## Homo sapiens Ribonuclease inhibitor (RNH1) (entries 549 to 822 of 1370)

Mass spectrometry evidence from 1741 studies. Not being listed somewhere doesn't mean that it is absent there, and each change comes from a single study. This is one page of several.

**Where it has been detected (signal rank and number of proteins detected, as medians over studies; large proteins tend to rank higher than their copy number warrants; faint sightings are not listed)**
  SNU-C5 cells; no. 730 of 8000 (1 study)
  glioma stem cells; no. 690 of 7000 (3 studies, 400 to 690)
  ALL-SIL cells; no. 470 of 3300 (1 study)
  ileum; no. 490 of 3500 (1 study)
  medulloblastoma; no. 720 of 7700 (2 studies, 350 to 1100)
  MO3.13 cells; no. 350 of 1800 (4 studies, 230 to 510)
  thyroid; no. 370 of 1900 (3 studies, 340 to 410)
  dentate gyrus; no. 580 of 4900 (1 study)
  SW620 cells; no. 590 of 5000 (6 studies, 290 to 980)
  SW1990 cells; no. 700 of 7000 (1 study)
  occipital cortex; no. 520 of 3800 (1 study)
  gastric tumor stroma; no. 330 of 1500 (1 study)
  CCRF-CEM cells; no. 510 of 3600 (1 study)
  HPAC cells; no. 410 of 2400 (3 studies, 300 to 460)
  cultured cancer cells; no. 770 of 8300 (1 study)
  thymus; no. 460 of 3100 (1 study)
  P12-ICHIKAWA cells; no. 490 of 3300 (1 study)
  SK-MEL-239 cells; no. 580 of 4700 (1 study)
  retina; no. 540 of 4100 (2 studies, 420 to 660)
  ascending colon; no. 400 of 2300 (1 study)
  Jurkat cells; no. 600 of 5000 (20 studies, middle half 460 to 740)
  UMRC-2 cells; no. 420 of 2400 (1 study)
  BT-20 cells; no. 660 of 6000 (2 studies, 610 to 710)
  CaOV3 cells; no. 610 of 5000 (1 study)
  temporal cortex; no. 590 of 4800 (2 studies, 480 to 700)
  A549-ACE2 cells (Homo sapiens with Severe acute respiratory syndrome coronavirus 2); no. 650 of 5700 (3 studies, 590 to 1300)
  NCI-H2030 cells; no. 640 of 5600 (2 studies, 600 to 680)
  SNU-423 cells; no. 700 of 6600 (1 study)
  liver; no. 590 of 4700 (21 studies, middle half 480 to 700)
  oocytes; no. 380 of 1900 (1 study)
  uterosacral ligament; no. 260 of 870 (1 study)
  Huh1 cells; no. 660 of 5900 (2 studies, 520 to 810)
  trophoblast stem cells; no. 620 of 5200 (2 studies, 500 to 750)
  HSMM-C3 cells; no. 560 of 4100 (1 study)
  HPAF-II cells; no. 450 of 2700 (3 studies, 400 to 690)
  SET-2 cells; no. 670 of 5900 (1 study)
  A549-ACE2 cells; no. 660 of 5700 (3 studies, 610 to 1400)
  intrahepatic cholangiocarcinoma cell lines; no. 450 of 2700 (1 study)
  skeletal muscle fibers; no. 420 of 2300 (6 studies, 310 to 1500)
  blastocyst; no. 670 of 5800 (1 study)
  tubulointerstitium; no. 320 of 1300 (1 study)
  1BR3-hTERT cells; no. 760 of 7400 (1 study)
  skull; no. 580 of 4200 (2 studies, 370 to 780)
  SH-SY5Y cells; no. 750 of 7100 (16 studies, middle half 630 to 1100)
  sputum; no. 330 of 1400 (4 studies, 220 to 650)
  frontal cortex; no. 530 of 3500 (6 studies, 410 to 800)
  fibroblasts; no. 670 of 5700 (6 studies, 43 to 1200)
  blood platelets; no. 390 of 1900 (3 studies, 250 to 840)
  soleus muscle; no. 610 of 4700 (2 studies, 350 to 870)
  induced neurons; no. 680 of 5900 (5 studies, 410 to 2400)
  trophectoderm stem cells; no. 490 of 3000 (1 study)
  articular cartilage; no. 560 of 3800 (2 studies, 240 to 870)
  kidney perfusate; no. 160 of 310 (1 study)
  kidney organoids; no. 560 of 3800 (2 studies, 510 to 600)
  transplanted colon organoids; no. 620 of 4700 (1 study)
  C-28/I2 cells; no. 560 of 3800 (1 study)
  Purkinje cells; no. 520 of 3400 (1 study)
  frontal lobe; no. 490 of 3000 (1 study)
  NIH:OVCAR-3 cells; no. 640 of 4900 (1 study)
  MelJuSo cells; no. 640 of 5000 (2 studies, 430 to 860)
  endometrium; no. 570 of 4000 (1 study)
  nasal secretions; no. 340 of 1400 (1 study)
  cortical organoids; no. 590 of 4100 (4 studies, 440 to 970)
  platelets; no. 510 of 3100 (7 studies, 280 to 710)
  HEK293T cells; no. 660 of 5200 (47 studies, middle half 540 to 830)
  sural nerve; no. 280 of 920 (1 study)
  2102Ep cells; no. 520 of 3200 (1 study)
  parietal cortex; no. 560 of 3700 (1 study)
  skeletal muscle; no. 430 of 2100 (17 studies, middle half 290 to 510)
  PEER cells; no. 540 of 3400 (1 study)
  cardiac organoids; no. 680 of 5200 (2 studies, 440 to 910)
  HD-MB03 cells; no. 620 of 4300 (2 studies, 280 to 950)
  pancreatic ductal adenocarcinoma xenograft (Homo sapiens with Mus musculus); no. 500 of 2800 (1 study)
  temporal lobe; no. 580 of 3800 (1 study)
  premotor cortex; no. 570 of 3700 (1 study)
  ventricular zone; no. 480 of 2600 (1 study)
  primary hepatocytes; no. 660 of 4900 (3 studies, 540 to 670)
  cortical neurons; no. 440 of 2200 (1 study)
  HepG2 cells; no. 720 of 5800 (21 studies, middle half 550 to 850)
  HEK293 cells; no. 690 of 5300 (54 studies, middle half 540 to 850)
  iPSC-derived astrocytes; no. 780 of 6800 (4 studies, 260 to 1700)
  HAP1 cells; no. 800 of 7000 (12 studies, middle half 490 to 950)
  LUHMES cells; no. 650 of 4700 (2 studies, 570 to 740)
  IGROV1 cells; no. 690 of 5200 (1 study)
  MCF7 and T47D cells; no. 820 of 7400 (1 study)
  JeKo-1 cells; no. 710 of 5500 (1 study)
  midbrain organoids; no. 640 of 4400 (2 studies, 490 to 780)
  NB1 cells; no. 880 of 8300 (2 studies, 430 to 1300)
  saliva; no. 270 of 810 (8 studies, middle half 260 to 420)
  colon goblet cells; no. 800 of 6800 (1 study)
  H460 cells; no. 670 of 4800 (2 studies, 300 to 1000)
  CFPAC-1 cells; no. 460 of 2200 (2 studies, 350 to 570)
  RPMI-8226 cells; no. 680 of 4900 (3 studies, 380 to 980)
  LGG275 astrocytoma cells; no. 720 of 5300 (1 study)
  HLE-B3 cells; no. 670 of 4600 (1 study)
  chorionic villi; no. 330 of 1100 (2 studies, 330 to 340)
  A375R cells; no. 740 of 5600 (1 study)
  breast lobules; no. 300 of 900 (1 study)
  Huh7 cells (Homo sapiens with Severe acute respiratory syndrome coronavirus 2); no. 760 of 5900 (2 studies, 480 to 1100)
  KYSE-270 cells; no. 900 of 8300 (1 study)
  Huh7 cells; no. 810 of 6500 (14 studies, middle half 570 to 1100)
  mitral valve; no. 430 of 1900 (2 studies, 260 to 600)
  myocardium; no. 530 of 2800 (1 study)
  meninges; no. 530 of 2800 (2 studies, 500 to 550)
  NCH82 cells; no. 510 of 2600 (1 study)
  H4 neuroglioma cells; no. 590 of 3500 (1 study)
  SQ20B cells; no. 570 of 3200 (1 study)
  epiretinal membrane; no. 340 of 1200 (1 study)
  iPSC-derived neuronal cells; no. 880 of 7600 (1 study)
  Hep3B2.1-7 cells; no. 830 of 6600 (1 study)
  Merkel cell carcinoma xenograft tumor (Homo sapiens with Mus musculus); no. 1100 of 11000 (1 study)
  MOLT-16 cells; no. 590 of 3400 (1 study)
  HFFF-TERT fibroblasts (Homo sapiens with human cytomegalovirus); no. 780 of 5800 (1 study)
  H1688 cells; no. 480 of 2200 (1 study)
  temporal artery; no. 660 of 4200 (1 study)
  LPS141 cells; no. 850 of 6600 (1 study)
  Calu-3 cells (Homo sapiens with Severe acute respiratory syndrome coronavirus 2); no. 900 of 7400 (4 studies, 650 to 2000)
  BT12 cells; no. 510 of 2400 (1 study)
  cultured breast cell line; no. 880 of 6900 (1 study)
  endometrial organoids; no. 340 of 1100 (1 study)
  iPSC-derived neural cells; no. 960 of 8300 (1 study)
  MCF7-TR cells; no. 380 of 1300 (1 study)
  cerebral thrombus; no. 250 of 530 (1 study)
  craniopharyngioma; no. 640 of 3600 (1 study)
  BxPC-3 cells; no. 620 of 3300 (3 studies, 280 to 620)
  endometrial stromal cells; no. 380 of 1300 (1 study)
  umbilical artery; no. 240 of 500 (1 study)
  ovarian clear cell carcinoma cells; no. 840 of 6100 (1 study)
  prostate cancer cells; no. 910 of 7100 (3 studies, 730 to 920)
  MDA-MB-435 cells; no. 490 of 2000 (1 study)
  pluripotent stem cell-derived neurons; no. 690 of 4100 (1 study)
  exocrine pancreas parenchyma; no. 540 of 2500 (1 study)
  iPSC-derived dopaminergic neurons; no. 1000 of 8800 (1 study)
  LOUCY cells; no. 660 of 3600 (1 study)
  NCI-H838 cells; no. 610 of 3100 (1 study)
  patient-derived glioblastoma cells; no. 700 of 4100 (1 study)
  SEM cells; no. 990 of 8100 (1 study)
  bone marrow reticulocytes; no. 460 of 1700 (1 study)
  neuroblastoma cells; no. 680 of 3800 (1 study)
  heart; no. 580 of 2800 (5 studies, 460 to 830)
  MOLT-4 cells; no. 830 of 5600 (2 studies, 590 to 1100)
  rectal cancer; no. 700 of 4000 (1 study)
  abdominal aorta; no. 270 of 600 (1 study)
  amygdala; no. 460 of 1700 (1 study)
  JHOC-5 cells; no. 930 of 6900 (2 studies, 560 to 1300)
  SUP-T1 cells; no. 580 of 2700 (2 studies, 570 to 590)
  neural progenitor cells; no. 850 of 5700 (5 studies, 390 to 1200)
  glioblastoma tumor; no. 630 of 3100 (1 study)
  cerebellum; no. 690 of 3700 (5 studies, 320 to 1200)
  LNCaP AI cells; no. 930 of 6700 (1 study)
  KBM-7 cells; no. 980 of 7500 (1 study)
  NCI-H1650 cells; no. 660 of 3300 (1 study)
  bladder cancer cell lines; no. 790 of 4900 (1 study)
  gastric tumor tissue immune cells; no. 460 of 1600 (1 study)
  VM-Cub-1 cells; no. 560 of 2400 (1 study)
  OCI-Ly1 cells; no. 1000 of 7900 (1 study)
  pancreatic ductal adenocarcinoma cells; no. 430 of 1400 (1 study)
  skin dermal-epidermal junction; no. 350 of 920 (1 study)
  T-ALL cells; no. 990 of 7500 (1 study)
  bile; no. 520 of 2000 (2 studies, 460 to 580)
  293T cells; no. 850 of 5400 (2 studies, 640 to 1100)
  wound fluid; no. 320 of 750 (1 study)
  22Rv1 cells; no. 830 of 5100 (9 studies, middle half 540 to 860)
  T-REx-293 cells; no. 980 of 7100 (2 studies, 940 to 1000)
  SKOV3-IP1 cells; no. 920 of 6300 (1 study)
  pleura; no. 870 of 5500 (1 study)
  HFF-1 cells (Homo sapiens with Human betaherpesvirus 5); no. 830 of 5100 (1 study)
  pelvis bone marrow; no. 870 of 5500 (1 study)
  SU-DIPGXIII cells; no. 600 of 2600 (1 study)
  naive pluripotent stem cells; no. 770 of 4300 (1 study)
  gingival crevicular fluid; no. 350 of 880 (1 study)
  sweat; no. 360 of 920 (2 studies)
  HepaRG cells; no. 550 of 2200 (3 studies, 380 to 590)
  cerebral cortex; no. 810 of 4600 (6 studies, 630 to 980)
  neural stem cell spheroids; no. 610 of 2600 (1 study)
  KM12L4a cells; no. 900 of 5600 (1 study)
  intestinal organoids; no. 410 of 1200 (2 studies, 230 to 600)
  LN-18 cells; no. 570 of 2300 (1 study)
  LNCaP cells; no. 930 of 6000 (7 studies, 750 to 1700)
  cerebral organoids; no. 880 of 5400 (9 studies, middle half 540 to 1200)
  293T cells (Homo sapiens with Severe acute respiratory syndrome coronavirus 2); no. 1100 of 7600 (1 study)
  olfactory bulb; no. 670 of 3000 (2 studies, 250 to 1100)
  intestine; no. 590 of 2400 (2 studies, 580 to 600)
  brain parenchyma; no. 290 of 570 (1 study)
  hepatocyte spheroids; no. 690 of 3200 (3 studies, 660 to 780)
  HaCaT cells (Homo sapiens with Human alphaherpesvirus 1); no. 930 of 5800 (1 study)
  medulloblastoma tumor; no. 1100 of 8300 (1 study)
  olfactory mucosa; no. 710 of 3300 (1 study)
  outer annulus fibrosus; no. 480 of 1500 (1 study)
  cerebral arteries; no. 250 of 430 (1 study)
  HCT-15 cells; no. 940 of 5900 (2 studies, 570 to 1300)
  VL-17A cells; no. 960 of 6100 (1 study)
  skull bone marrow; no. 820 of 4300 (1 study)
  cortical plate; no. 640 of 2600 (1 study)
  RT-112 cells; no. 640 of 2600 (2 studies, 510 to 760)
  colon organoids; no. 730 of 3300 (3 studies, 560 to 900)
  iPSC-derived midbrain progenitor cells; no. 1000 of 6700 (1 study)
  Huh7 cells (Homo sapiens with Zika virus); no. 540 of 1800 (1 study)
  trophectoderm-like cells; no. 1200 of 8600 (1 study)
  pancreatic stroma; no. 570 of 2000 (1 study)
  RD cells (Homo sapiens with Enterovirus A71); no. 650 of 2600 (1 study)
  Flp-In T-REx 293 cells; no. 1200 of 8300 (1 study)
  H1975 cells; no. 700 of 3000 (1 study)
  SK-N-BE(2) cells (Homo sapiens with Human alphaherpesvirus 3); no. 960 of 5600 (1 study)
  HPB-ALL cells; no. 730 of 3200 (1 study)
  Huh7 cells (Homo sapiens with Poliovirus); no. 540 of 1800 (1 study)
  JSQ-3 cells; no. 740 of 3300 (1 study)
  MKL-1 cells (Homo sapiens with Merkel cell polyomavirus); no. 820 of 3900 (1 study)
  brainstem organoids; no. 720 of 3000 (1 study)
  LM2 cells; no. 1100 of 7400 (1 study)
  surgical drain fluid; no. 540 of 1700 (1 study)
  drain fluid; no. 510 of 1500 (1 study)
  GP2d cells; no. 1000 of 6200 (1 study)
  Ramos cells; no. 980 of 5500 (4 studies, 730 to 2600)
  hepatocytes; no. 790 of 3500 (7 studies, 410 to 1500)
  type 2 skeletal muscle fibers; no. 580 of 1900 (1 study)
  telencephalic organoids; no. 1000 of 5900 (1 study)
  SF188 cells; no. 700 of 2800 (1 study)
  SK-N-BE(2) cells; no. 1100 of 6600 (2 studies, 910 to 1300)
  GSC456 glioblastoma stem cells; no. 1200 of 7000 (1 study)
  C-33 A cells; no. 520 of 1400 (1 study)
  HepAD38 cells; no. 930 of 4400 (1 study)
  teratoma; no. 820 of 3400 (1 study)
  HMy2.C1R cells; no. 1200 of 7700 (1 study)
  AMO-1 cells; no. 890 of 3900 (2 studies, 730 to 1000)
  KM12 cells; no. 1000 of 5500 (2 studies, 380 to 1700)
  SW1710 cells; no. 710 of 2500 (1 study)
  medial ganglionic eminence; no. 390 of 760 (1 study)
  sensorimotor cortex; no. 810 of 3200 (1 study)
  NCI-H1568 cells; no. 1200 of 7200 (1 study)
  H9 embryonic stem cells; no. 970 of 4600 (1 study)
  astrocytes (Homo sapiens with Severe acute respiratory syndrome coronavirus 2); no. 1100 of 5600 (1 study)
  HFF cells infected with parasites (Toxoplasma gondii with Homo sapiens); no. 910 of 4000 (1 study)
  Hs 578T cells; no. 1100 of 5600 (2 studies, 600 to 1600)
  RC-K8 cells; no. 1300 of 7800 (1 study)
  SiHa cells; no. 550 of 1400 (1 study)
  middle temporal gyrus; no. 830 of 3200 (1 study)
  ileal surface epithelium; no. 470 of 1100 (1 study)
  inner limiting membrane; no. 380 of 670 (1 study)
  SCC-25 cells; no. 840 of 3300 (1 study)
  occipital artery; no. 950 of 4200 (1 study)
  fibroblasts (Homo sapiens with Murine respirovirus); no. 1300 of 7300 (1 study)
  KMS-34 cells; no. 1000 of 4700 (1 study)
  liver microtissues; no. 540 of 1300 (1 study)
  distal colon; no. 590 of 1600 (1 study)
  HFFF-TERT fibroblasts (Homo sapiens with Human betaherpesvirus 5); no. 1200 of 7000 (2 studies, 1200 to 1300)
  cancer cell lines; no. 1200 of 6900 (2 studies, 810 to 1700)
  dorsolateral prefrontal cortex; no. 800 of 2800 (1 study)
  iPSC-derived podocytes; no. 870 of 3400 (1 study)
  medulla-derived Silk-Ovarioids; no. 370 of 580 (1 study)
  BPH1 cells; no. 610 of 1600 (1 study)
  proximal colon; no. 610 of 1600 (1 study)
  type 1 skeletal muscle fibers; no. 670 of 1900 (1 study)
  iPS cells; no. 960 of 3800 (4 studies, 590 to 1700)
  dorsal subventricular zone; no. 430 of 770 (1 study)
  NCI-H23 cells; no. 1100 of 5400 (2 studies, 360 to 1900)
  HBLAK cells; no. 770 of 2400 (1 study)
  H1792 cells; no. 840 of 2900 (1 study)
  iPSC-derived neural stem cells; no. 610 of 1500 (1 study)
  OSU-CLL cells; no. 460 of 840 (1 study)
  stem cell-derived islets; no. 1100 of 4700 (1 study)
  SK-N-BE(2)-C cells; no. 1100 of 4700 (1 study)
  BE(2)-C cells; no. 1200 of 5400 (2 studies, 1000 to 1300)
  MDA-MB-415 cells; no. 1000 of 4000 (1 study)
  NCI-H929 cells; no. 1500 of 8500 (1 study)
  iPSC-derived cardiomyocytes; no. 1100 of 4600 (8 studies, middle half 440 to 1500)
  gastric tumor tissue; no. 620 of 1500 (1 study)
  MEL202 R625G-DEG cells; no. 1400 of 7900 (1 study)
  Huh7 xenograft tumor (Homo sapiens with Mus musculus); no. 1100 of 4400 (1 study)
  HEK293T cells (Homo sapiens with Human immunodeficiency virus 2); no. 460 of 820 (1 study)
  vertebra bone marrow; no. 1200 of 5400 (1 study)
  cultured adipocytes; no. 1300 of 6000 (1 study)
  cortex-derived Silk-Ovarioids; no. 390 of 580 (1 study)
  Calu-3 cells; no. 1400 of 7400 (2 studies, 1300 to 1500)